Saccharomyces cerevisiae SMY1, Kinesin-related protein SMY1

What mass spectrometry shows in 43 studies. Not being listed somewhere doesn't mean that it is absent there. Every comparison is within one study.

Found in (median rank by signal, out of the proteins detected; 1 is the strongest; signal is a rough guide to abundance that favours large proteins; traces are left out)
• cultured cells  no. 1800 of 3700 (35 studies, middle half 1500 to 2200)

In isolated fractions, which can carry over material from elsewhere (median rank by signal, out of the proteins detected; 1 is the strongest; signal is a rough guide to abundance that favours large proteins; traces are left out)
• cultured cells, crude membranes  no. 720 of 3500 (1 study)

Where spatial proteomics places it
• actin-associated  yeast cells
• actin cytoskeleton  yeast cells

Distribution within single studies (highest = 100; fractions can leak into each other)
• fractions of cultured cells: crude membranes 100, whole 62, ER membranes, Rtn1 immunoisolation 60, carbonate-washed membranes 46

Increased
• Saccharomyces cerevisiae anchor-away strain cells; 42 °C for 30 min vs 25 °C, Hsf1-depleted Msn2/4-deleted cells: 1.6-fold (n=3)
• Saccharomyces cerevisiae cells; ethanol vs glucose as carbon source, wild type: 1.5-fold (n=4)

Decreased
• W303 Saccharomyces cerevisiae cells synchronized in G1 with alpha factor and released; nocodazole mitotic arrest (90 min) vs early S-phase (30 min) after release from G1: 1.3-fold (n=3)

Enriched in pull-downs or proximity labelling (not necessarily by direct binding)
• streptavidin pull-downs of desthiobiotin-labeled proteins from Saccharomyces cerevisiae cells; DestniID-Odc1 proximity labeling vs empty-vector control: quantified only in DestniID-Odc1 (n=3)

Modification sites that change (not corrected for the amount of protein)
• S190 phosphorylation (P32364): Saccharomyces cerevisiae BY4741 cells; starvation vs exponential growth: 1.8-fold lower (n=2)
• S557 phosphorylation (P32364): Saccharomyces cerevisiae wild-type cells grown in synthetic dextrose complete medium; nitrogen starvation vs exponential growth, wild type: 2.2-fold lower (n=6)
• S566 phosphorylation (P32364): Saccharomyces cerevisiae BY4741 cells; starvation vs exponential growth: 1.7-fold lower (n=2)
• S566 and/or S570 phosphorylation (P32364): Saccharomyces cerevisiae cells grown in SD medium; 8 days of starvation vs exponential growth, both untreated: 6.5-fold lower (n=3)
• S566 and/or S570 phosphorylation (P32364): Saccharomyces cerevisiae cells grown in SD medium; heat shock vs exponential growth, both untreated: 2.5-fold lower (n=3)
• S570 phosphorylation (P32364): Saccharomyces cerevisiae wild-type cells grown in synthetic dextrose complete medium; nitrogen starvation vs exponential growth, wild type: 1.6-fold higher (n=6)
• S570 phosphorylation (P32364): Saccharomyces cerevisiae BY4741 cells; starvation vs exponential growth: 1.8-fold lower (n=2)
• S616 phosphorylation (P32364): Saccharomyces cerevisiae wild-type cells grown in synthetic dextrose complete medium; nitrogen starvation vs exponential growth, wild type: 2.4-fold lower (n=6)
• S624 phosphorylation (P32364): Saccharomyces cerevisiae BY4741 cells; starvation vs exponential growth: 10-fold higher (n=2)
• S627 phosphorylation (P32364): Saccharomyces cerevisiae wild-type cells grown in synthetic dextrose complete medium; nitrogen starvation vs exponential growth, wild type: 2.5-fold lower (n=6)